# Gasterosteus aculeatus G3PWI3 (78 kDa glucose-regulated protein)

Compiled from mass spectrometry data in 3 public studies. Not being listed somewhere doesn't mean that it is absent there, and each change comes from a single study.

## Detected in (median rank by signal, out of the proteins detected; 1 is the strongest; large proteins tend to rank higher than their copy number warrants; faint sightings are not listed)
- liver; rank 16 of 710 (1 study)
- gill; rank 49 of 1200 (1 study)
- body cavity fluid; rank 100 of 150 (1 study)